## Phosphorylation sites in human OE19 oesophageal adenocarcinoma cells after 24 h of lapatinib versus vehicle (1 to 220 of 441)

OE19 is a human oesophageal adenocarcinoma line with amplification of the gene for the receptor tyrosine kinase ERBB2. Cells were exposed to 500 nM lapatinib, an EGFR/ERBB2 kinase inhibitor, for 24 h and compared with cells given DMSO vehicle for 2 h, using SILAC labelling and titanium dioxide phosphopeptide enrichment. The longer exposure captures adaptive rewiring, including changes in transcription and protein levels, as well as direct loss of kinase signalling.

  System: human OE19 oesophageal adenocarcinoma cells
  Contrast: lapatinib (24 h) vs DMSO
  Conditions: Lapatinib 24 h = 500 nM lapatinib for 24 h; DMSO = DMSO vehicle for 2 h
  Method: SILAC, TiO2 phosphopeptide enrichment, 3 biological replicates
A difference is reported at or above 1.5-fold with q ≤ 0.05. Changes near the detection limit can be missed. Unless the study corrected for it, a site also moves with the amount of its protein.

Of 4235 phosphorylation sites tested, 266 were higher and 175 lower in “Lapatinib 24 h” than in “DMSO”.

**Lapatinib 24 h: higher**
Gene	Residue	Protein id	Protein	Factor	Consistent replicates	q
MYO6	S997	Q9UM54	Unconventional myosin-VI	9.6x	2/2	0.003
CENPF	S3023	P49454	Centromere protein F	8.4x	2/2	0.002
SLCO2B1	S34	O94956	Solute carrier organic anion transporter family member 2B1	6.1x	2/2	0.005
HMGA1	S9	P17096	High mobility group protein HMG-I/HMG-Y	5.4x	2/2	0.005
HP1BP3	S6	X6RGJ2	Heterochromatin protein 1-binding protein 3	5x	3/3	0.002
ERBB2	S1051	P04626	Receptor tyrosine-protein kinase erbB-2	4.4x	3/3	0.004
ATP10B	S617	O94823	Probable phospholipid-transporting ATPase VB	4.2x	2/2	0.006
SLCO2B1	S320	O94956	Solute carrier organic anion transporter family member 2B1	4.1x	3/3	0.002
ERBB2	S1049	P04626	Receptor tyrosine-protein kinase erbB-2	3.9x	3/3	0.003
H1-5	S2	P16401	Histone H1.5	3.9x	3/3	0.004
ARHGAP39	S604	Q9C0H5	Rho GTPase-activating protein 39	3.9x	2/2	0.008
ERBB2	T733	P04626	Receptor tyrosine-protein kinase erbB-2	3.5x	3/3	0.004
AHNAK	S5739	Q09666	Neuroblast differentiation-associated protein AHNAK	3.3x	3/3	0.004
HMGA1	S102	P17096	High mobility group protein HMG-I/HMG-Y	3.2x	3/3	0.005
EIF4G1	S1092	Q04637	Eukaryotic translation initiation factor 4 gamma 1	3.2x	3/3	0.005
EIF5B	S186	A0A087WUT6	Eukaryotic translation initiation factor 5B	3.2x	2/2	0.01
ERBB3	S686	P21860	Receptor tyrosine-protein kinase erbB-3	3.1x	3/3	0.005
PPAN	S359	Q9NQ55	Suppressor of SWI4 1 homolog	3.1x	3/3	0.005
AHNAK	S5448	Q09666	Neuroblast differentiation-associated protein AHNAK	3.1x	3/3	0.006
H1-2	S2	P16403	Histone H1.2	3.1x	3/3	0.006
NPM1	S137	P06748	Nucleophosmin	3x	2/2	0.03
ABLIM1	S209	J3QSX6	Actin-binding LIM protein 1	3x	2/2	0.04
NUMA1	S395	A0A087WY61	Nuclear mitotic apparatus protein 1	2.9x	2/2	0.04
DOCK6	S884	Q96HP0	Dedicator of cytokinesis protein 6	2.9x	2/2	0.05
ERBB2	S1054	P04626	Receptor tyrosine-protein kinase erbB-2	2.9x	3/3	0.005
DNAJC2	S49	Q99543	DnaJ homolog subfamily C member 2	2.9x	3/3	0.005
HMGA1	S44	P17096	High mobility group protein HMG-I/HMG-Y	2.9x	3/3	0.008
ERBB2	S1083	P04626	Receptor tyrosine-protein kinase erbB-2	2.9x	3/3	0.005
KIF16B	S1172	Q96L93	Kinesin-like protein KIF16B	2.8x	3/3	0.008
ERBB2	S1078	P04626	Receptor tyrosine-protein kinase erbB-2	2.8x	3/3	0.005
TBC1D4	S591	O60343	TBC1 domain family member 4	2.8x	3/3	0.005
ZNF652	S204	Q9Y2D9	Zinc finger protein 652	2.7x	2/2	0.02
RIN2	S366	Q8WYP3	Ras and Rab interactor 2	2.7x	3/3	0.005
HDGF	S239	P51858	Hepatoma-derived growth factor	2.7x	3/3	0.008
PDCD4	S94	Q53EL6	Programmed cell death protein 4	2.7x	3/3	0.005
SDC1	S287	P18827	Syndecan-1	2.7x	2/2	0.02
KIAA0430	S928	G8JLP4	Meiosis arrest female protein 1	2.6x	3/3	0.01
ADD1	S586	P35611	Alpha-adducin	2.6x	3/3	0.01
CDK13	S525	Q14004	Cyclin-dependent kinase 13	2.6x	2/2	0.02
ULK1	S556	O75385	Serine/threonine-protein kinase ULK1	2.6x	2/2	0.02
CTNNA2/CTNNA1	T657	P26232	Catenin alpha-2	2.6x	3/3	0.005
PGRMC2	S104	O15173	Membrane-associated progesterone receptor component 2	2.5x	3/3	0.02
C2CD5	S659	Q86YS7	C2 domain-containing protein 5	2.5x	3/3	0.009
PLEC	S4613	Q15149	Plectin	2.5x	2/2	0.04
AMPD2	S136	Q01433	AMP deaminase 2	2.5x	3/3	0.01
ERBB2	S1107	P04626	Receptor tyrosine-protein kinase erbB-2	2.5x	3/3	0.007
KIAA0195	S449	J3QQW3	Uncharacterized protein KIAA0195	2.5x	3/3	0.008
CTNND1	S920	O60716	Catenin delta-1	2.5x	3/3	0.007
FAM174C	S120	Q9BVV8	Protein FAM174C	2.4x	3/3	0.008
SLC9A1	T695	P19634	Sodium/hydrogen exchanger 1	2.4x	2/2	0.02
AHNAK	S5731	Q09666	Neuroblast differentiation-associated protein AHNAK	2.4x	3/3	0.008
MKI67	T1193	P46013	Proliferation marker protein Ki-67	2.4x	2/2	0.05
DENND4C	S968	Q5VZ89	DENN domain-containing protein 4C	2.4x	3/3	0.008
ERBB2	T1060	P04626	Receptor tyrosine-protein kinase erbB-2	2.4x	2/2	0.05
AHNAK	S5737	Q09666	Neuroblast differentiation-associated protein AHNAK	2.4x	3/3	0.01
NDRG1	S2	Q92597	Protein NDRG1	2.4x	3/3	0.02
DSP	S22	P15924	Desmoplakin	2.3x	3/3	0.008
CIR1	S202	Q86X95	Corepressor interacting with RBPJ 1	2.3x	2/2	0.03
SLC9A1	S605	P19634	Sodium/hydrogen exchanger 1	2.3x	3/3	0.009
AHNAK	S5749	Q09666	Neuroblast differentiation-associated protein AHNAK	2.3x	3/3	0.02
ERBB2	T1166	P04626	Receptor tyrosine-protein kinase erbB-2	2.3x	3/3	0.008
KIF20A	S532	O95235	Kinesin-like protein KIF20A	2.3x	3/3	0.02
KDM3B	S798	Q7LBC6	Lysine-specific demethylase 3B	2.3x	2/2	0.04
PARP4	T101	Q9UKK3	Protein mono-ADP-ribosyltransferase PARP4	2.3x	3/3	0.008
ULK1	S469	O75385	Serine/threonine-protein kinase ULK1	2.3x	3/3	0.01
EIF5B	S137	A0A087WUT6	Eukaryotic translation initiation factor 5B	2.3x	3/3	0.02
CNKSR1	S314	Q969H4	Connector enhancer of kinase suppressor of ras 1	2.3x	3/3	0.02
EPB41	S674	P11171	Protein 4.1	2.3x	3/3	0.009
NUMA1	S1846	A0A087WY61	Nuclear mitotic apparatus protein 1	2.3x	3/3	0.009
ERBB2	T701	P04626	Receptor tyrosine-protein kinase erbB-2	2.3x	3/3	0.008
DNAJC5	S15	Q9H3Z4	DnaJ homolog subfamily C member 5	2.3x	3/3	0.01
BMPR2	S757	Q13873	Bone morphogenetic protein receptor type-2	2.2x	2/2	0.03
NHSL3	S862	Q9P206	NHS-like protein 3	2.2x	3/3	0.03
ZNF318	S2091	Q5VUA4	Zinc finger protein 318	2.2x	3/3	0.04
SDC1	S285	P18827	Syndecan-1	2.2x	3/3	0.05
GTF2F1	S433	P35269	General transcription factor IIF subunit 1	2.2x	3/3	0.01
ACIN1	S328	Q9UKV3	Apoptotic chromatin condensation inducer in the nucleus	2.2x	3/3	0.01
ULK1	T468	O75385	Serine/threonine-protein kinase ULK1	2.2x	2/2	0.03
RAB11FIP1/RAB11FIP2	T154	Q6WKZ4	Rab11 family-interacting protein 1	2.2x	2/2	0.04
HDGF	T184	P51858	Hepatoma-derived growth factor	2.1x	3/3	0.05
ARHGAP5	S590	Q13017	Rho GTPase-activating protein 5	2.1x	2/2	0.04
DOCK7	S900	Q96N67	Dedicator of cytokinesis protein 7	2.1x	2/2	0.03
PARP4	S1335	Q9UKK3	Protein mono-ADP-ribosyltransferase PARP4	2.1x	3/3	0.02
TMPO	T74	P42166	Lamina-associated polypeptide 2, isoform alpha	2.1x	3/3	0.01
FKBP15	S1189	A0A0A0MT60	Peptidyl-prolyl cis-trans isomerase	2.1x	3/3	0.02
LMNA	S636	P02545	Prelamin-A/C	2.1x	3/3	0.02
NRCAM	S1226	Q92823	Neuronal cell adhesion molecule	2.1x	3/3	0.01
SPTBN1	S2167	A0A087WUZ3	Spectrin beta chain, non-erythrocytic 1	2.1x	3/3	0.01
ARHGEF11	S1458	O15085	Rho guanine nucleotide exchange factor 11	2.1x	2/2	0.03
EPHA2	Y588 and/or Y594	P29317	Ephrin type-A receptor 2	2.1x	3/3	0.02
ZNF318	T2085	Q5VUA4	Zinc finger protein 318	2.1x	3/3	0.03
ZNF185	T158	O15231	Zinc finger protein 185	2.1x	2/2	0.04
PATL1	S179	Q86TB9	Protein PAT1 homolog 1	2.1x	3/3	0.01
IRS2	S1176	Q9Y4H2	Insulin receptor substrate 2	2x	3/3	0.03
PKP4	S775	A0A0D9SF60	Plakophilin-4	2x	3/3	0.02
CTNND1	S864	O60716	Catenin delta-1	2x	3/3	0.02
NPM1	S254	P06748	Nucleophosmin	2x	3/3	0.02
TTC7A	S647	Q9ULT0	Tetratricopeptide repeat protein 7A	2x	2/2	0.04
DENND4C	S1346	Q5VZ89	DENN domain-containing protein 4C	2x	2/2	0.04
FAM65A	S310	H3BMG9	Protein FAM65A	2x	2/2	0.04
AHNAK2	S260	Q8IVF2	Protein AHNAK2	2x	3/3	0.04
TJP2	S325	Q9UDY2	Tight junction protein ZO-2	2x	3/3	0.02
FAM83E	S351	Q2M2I3	Protein FAM83E	2x	3/3	0.02
TCF12	S98	Q99081	Transcription factor 12	2x	3/3	0.02
SPAG9	S203	A0A087X2D8	C-Jun-amino-terminal kinase-interacting protein 4	2x	3/3	0.03
SLC9A1	S693	P19634	Sodium/hydrogen exchanger 1	2x	3/3	0.02
EIF4G1	S1238	Q04637	Eukaryotic translation initiation factor 4 gamma 1	2x	3/3	0.02
AHNAK	S5782	Q09666	Neuroblast differentiation-associated protein AHNAK	2x	3/3	0.02
RPS27A	T66	P62979	Ubiquitin-ribosomal protein eS31 fusion protein	2x	2/2	0.04
PAICS	S27	P22234	Bifunctional phosphoribosylaminoimidazole carboxylase/phosphoribosylaminoimidazole succinocarboxamide synthetase	2x	3/3	0.03

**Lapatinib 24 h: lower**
Symbol	Residue	Accession	Protein	Factor	Consistent replicates	q
MBLAC2	T259 and/or S264 and/or S267	Q68D91	Acyl-coenzyme A thioesterase MBLAC2	180x	2/2	0.0007
PLEKHA7	S631	Q6IQ23	Pleckstrin homology domain-containing family A member 7	45x	2/2	0.002
LAMB1	S1666	P07942	Laminin subunit beta-1	14x	2/2	0.005
SOX9	S199	P48436	Transcription factor SOX-9	13x	2/2	0.02
EIF5B	S107	A0A087WUT6	Eukaryotic translation initiation factor 5B	12x	3/3	0.03
TOR1AIP1	S215	Q5JTV8	Torsin-1A-interacting protein 1	12x	2/2	0.005
IGFBP5	S116	P24593	Insulin-like growth factor-binding protein 5	12x	3/3	0.002
STRN	T265	O43815	Striatin	9.1x	2/2	0.006
TJP3	S856	O95049	Tight junction protein ZO-3	6.3x	2/2	0.03
CEP170B	S987 and/or S989	J3KQR7	Centrosomal protein of 170 kDa protein B	6.3x	2/2	0.02
RPS21	S65	P63220	40S ribosomal protein S21	6.1x	3/3	0.005
HYCC2	S491	Q8IXS8	Hyccin 2	5.8x	2/2	0.03
MXRA7	S144	P84157	Matrix-remodeling-associated protein 7	5.6x	3/3	0.005
YY1	S247	P25490	Transcriptional repressor protein YY1	5.2x	3/3	0.02
TAOK1	S421	Q7L7X3	Serine/threonine-protein kinase TAO1	5.1x	2/2	0.03
GOLGB1	S17	Q14789	Golgin subfamily B member 1	5.1x	2/2	0.02
MDC1	S299 and/or T301	Q14676	Mediator of DNA damage checkpoint protein 1	5x	2/2	0.03
ZDHHC5	S529	Q9C0B5	Palmitoyltransferase ZDHHC5	4.9x	3/3	0.01
MAPK1IP1L	S15	Q8NDC0	MAPK-interacting and spindle-stabilizing protein-like	4.8x	2/2	0.02
USP8	S716	P40818	Ubiquitin carboxyl-terminal hydrolase 8	4.8x	3/3	0.008
PNPO	S241	Q9NVS9	Pyridoxine-5'-phosphate oxidase	4.7x	3/3	0.02
JUND	S100	P17535	Transcription factor JunD	4.6x	3/3	0.01
ADD3	S673	Q9UEY8	Gamma-adducin	4.5x	2/2	0.02
BRAF	S446	P15056	Serine/threonine-protein kinase B-raf	4.4x	3/3	0.008
AUTS2	S941	Q8WXX7	Autism susceptibility gene 2 protein	4.2x	3/3	0.03
UNG	S63	P13051	Uracil-DNA glycosylase	4.2x	3/3	0.01
RPS6	S240	P62753	Small ribosomal subunit protein eS6	3.9x	3/3	0.01
ZNF185	S60	O15231	Zinc finger protein 185	3.9x	2/2	0.02
PIP5K1B	S421	O14986	Phosphatidylinositol 4-phosphate 5-kinase type-1 beta	3.8x	2/2	0.04
PPFIA1	S275	Q13136	Liprin-alpha-1	3.8x	2/2	0.03
ACIN1	S240 and/or S243	Q9UKV3	Apoptotic chromatin condensation inducer in the nucleus	3.7x	3/3	0.009
MARCKS	S101	P29966	Myristoylated alanine-rich C-kinase substrate	3.7x	3/3	0.02
TNFRSF21	S541	O75509	Tumor necrosis factor receptor superfamily member 21	3.7x	3/3	0.01
PI4K2A	S462	Q9BTU6	Phosphatidylinositol 4-kinase type 2-alpha	3.6x	2/2	0.04
SAFB2/SAFB	S246	Q14151	Scaffold attachment factor B2	3.6x	2/2	0.04
EIF4EBP1	S112	Q13541	Eukaryotic translation initiation factor 4E-binding protein 1	3.6x	2/2	0.03
SLC1A5	S9	Q15758	Neutral amino acid transporter B(0)	3.5x	3/3	0.02
PTK2	S910	Q05397	Focal adhesion kinase 1	3.5x	3/3	0.01
PLEKHG6	S645	Q3KR16	Pleckstrin homology domain-containing family G member 6	3.5x	3/3	0.02
SYNRG	S1085	Q9UMZ2	Synergin gamma	3.5x	2/2	0.04
RPS6	S235	P62753	Small ribosomal subunit protein eS6	3.4x	3/3	0.02
SON	S1697	P18583	Protein SON	3.4x	3/3	0.01
UBXN2B	S235	Q14CS0	UBX domain-containing protein 2B	3.3x	2/2	0.04
MARCKS	S118	P29966	Myristoylated alanine-rich C-kinase substrate	3.3x	3/3	0.02
LRFN4	S626	Q6PJG9	Leucine-rich repeat and fibronectin type-III domain-containing protein 4	3.2x	2/2	0.03
VCPIP1	S747	Q96JH7	Deubiquitinating protein VCPIP1	3.2x	3/3	0.03
PSMA5	S56	P28066	Proteasome subunit alpha type-5	3.2x	2/2	0.04
TRIM16	S24	O95361	Tripartite motif-containing protein 16	3.2x	3/3	0.01
EPHA2	Y628	P29317	Ephrin type-A receptor 2	3.2x	2/2	0.03
TPI1	S80	P60174	Triosephosphate isomerase	3.2x	2/2	0.04
SH3BP4	S131	Q9P0V3	SH3 domain-binding protein 4	3.2x	3/3	0.02
EIF4B	S283	P23588	Eukaryotic translation initiation factor 4B	3.1x	3/3	0.03
LRRFIP1	S768	Q32MZ4	Leucine-rich repeat flightless-interacting protein 1	3.1x	2/2	0.04
DNPH1	S12	O43598	2'-deoxynucleoside 5'-phosphate N-hydrolase 1	3x	3/3	0.02
KRT8	S39	P05787	Keratin, type II cytoskeletal 8	3x	3/3	0.05
ABCC3	S911	O15438	ATP-binding cassette sub-family C member 3	3x	3/3	0.04
CHMP7	S417	Q8WUX9	Charged multivesicular body protein 7	3x	3/3	0.02
PGAM1	S118	P18669	Phosphoglycerate mutase 1	3x	3/3	0.02
RRM2	S20	P31350	Ribonucleoside-diphosphate reductase subunit M2	2.9x	3/3	0.02
CAD	S1859	P27708	CAD protein	2.9x	3/3	0.02
ATXN2L	S111	Q8WWM7	Ataxin-2-like protein	2.9x	3/3	0.02
NUFIP2	S629	Q7Z417	FMR1-interacting protein NUFIP2	2.9x	3/3	0.03
PAWR	S231	Q96IZ0	PRKC apoptosis WT1 regulator protein	2.8x	2/2	0.04
TMF1	T929	P82094	TATA element modulatory factor	2.8x	2/2	0.05
FCHO2	S394	Q0JRZ9	F-BAR domain only protein 2	2.8x	3/3	0.03
PITPNB	S262	P48739	Phosphatidylinositol transfer protein beta isoform	2.7x	3/3	0.02
ZDHHC5	T524	Q9C0B5	Palmitoyltransferase ZDHHC5	2.7x	2/2	0.04
SPECC1L-ADORA2A	S868	F8WAN1	Cytospin-A	2.7x	2/2	0.04
EDC3	S140	Q96F86	Enhancer of mRNA-decapping protein 3	2.7x	2/2	0.05
FAM110B	S301	Q8TC76	Protein FAM110B	2.7x	3/3	0.02
HBS1L	S67	Q9Y450	HBS1-like protein	2.7x	3/3	0.03
LAMTOR1	S98	Q6IAA8	Ragulator complex protein LAMTOR1	2.6x	3/3	0.03
PAWR	T230	Q96IZ0	PRKC apoptosis WT1 regulator protein	2.6x	3/3	0.03
HNRNPK	S116	P61978	Heterogeneous nuclear ribonucleoprotein K	2.6x	3/3	0.03
DPYSL2	S542	Q16555	Dihydropyrimidinase-related protein 2	2.6x	3/3	0.03
HSPB1	S78	P04792	Heat shock protein beta-1	2.6x	3/3	0.04
NIBAN2	S696	Q96TA1	Protein Niban 2	2.5x	3/3	0.02
ANXA2	S26	P07355	Annexin A2	2.5x	3/3	0.04
MIGA2	S220	Q7L4E1	Mitoguardin 2	2.5x	3/3	0.03
SH2D3A	S145	Q9BRG2	SH2 domain-containing protein 3A	2.5x	2/2	0.05
HACD3	S135	Q9P035	Very-long-chain (3R)-3-hydroxyacyl-CoA dehydratase 3	2.5x	3/3	0.02
NIBAN2	S638	Q96TA1	Protein Niban 2	2.5x	2/2	0.05
EGFR	T648	E9PFD7	Receptor protein-tyrosine kinase	2.5x	3/3	0.02
DYNC1LI1	S516	Q9Y6G9	Cytoplasmic dynein 1 light intermediate chain 1	2.5x	3/3	0.02
ENAH	S125	Q8N8S7	Protein enabled homolog	2.5x	3/3	0.03
EPB41L2	S715	O43491	Band 4.1-like protein 2	2.5x	3/3	0.03
RIPK3	S410	Q9Y572	Receptor-interacting serine/threonine-protein kinase 3	2.5x	3/3	0.03
MARCKSL1	S101	P49006	MARCKS-related protein	2.5x	3/3	0.04
EEF1AKMT4	S3	P0DPD7	EEF1A lysine methyltransferase 4	2.5x	2/2	0.05
SCEL	S524	O95171	Sciellin	2.5x	3/3	0.03
CLSPN	S1289	Q9HAW4	Claspin	2.5x	3/3	0.03
SYTL1	S392	Q8IYJ3	Synaptotagmin-like protein 1	2.5x	3/3	0.03
SON	S1556	P18583	Protein SON	2.4x	3/3	0.03
SLC4A2	S113	P04920	Anion exchange protein 2	2.4x	3/3	0.03
PALM2AKAP2	S624	Q9Y2D5	PALM2-AKAP2 fusion protein	2.4x	3/3	0.03
ARHGEF18	S948	Q6ZSZ5	Rho guanine nucleotide exchange factor 18	2.4x	3/3	0.03
HNRNPM	S528	A0A087X0X3	Heterogeneous nuclear ribonucleoprotein M	2.4x	3/3	0.04
WIPI2	S413	Q9Y4P8	WD repeat domain phosphoinositide-interacting protein 2	2.4x	3/3	0.03
HNRNPM	S618	A0A087X0X3	Heterogeneous nuclear ribonucleoprotein M	2.4x	3/3	0.03
TDRD3	S256	Q9H7E2	Tudor domain-containing protein 3	2.4x	3/3	0.03
MAF1	S75	Q9H063	Repressor of RNA polymerase III transcription MAF1 homolog	2.3x	3/3	0.03
LMO7	S867	Q8WWI1	LIM domain only protein 7	2.3x	3/3	0.03
KRT8	S475	P05787	Keratin, type II cytoskeletal 8	2.3x	3/3	0.03
DBNL	S269	Q9UJU6	Drebrin-like protein	2.3x	3/3	0.03
GORASP2	T433	Q9H8Y8	Golgi reassembly-stacking protein 2	2.3x	3/3	0.03
HN1	S87	J3KT51	Hematological and neurological expressed 1 protein	2.3x	3/3	0.03
LMNA	S652	P02545	Prelamin-A/C	2.3x	3/3	0.04
EPS8L1	S631	Q8TE68	Epidermal growth factor receptor kinase substrate 8-like protein 1	2.3x	3/3	0.04
CAPG	S337	P40121	Macrophage-capping protein	2.3x	3/3	0.03
DBNL	T291	Q9UJU6	Drebrin-like protein	2.3x	3/3	0.03

Several ERBB2 sites and ERBB3 S686 rise, which fits the known feedback increase in ERBB receptor expression after lapatinib; because site values are not corrected for protein abundance, part of such rises may reflect more protein rather than higher site occupancy. Sites in or downstream of the RAS–ERK and mTOR pathways, such as BRAF S446, JUND S100 and RPS6 S240, fall. The vehicle control was treated for only 2 h, so the compared cells also differ by about a day in culture.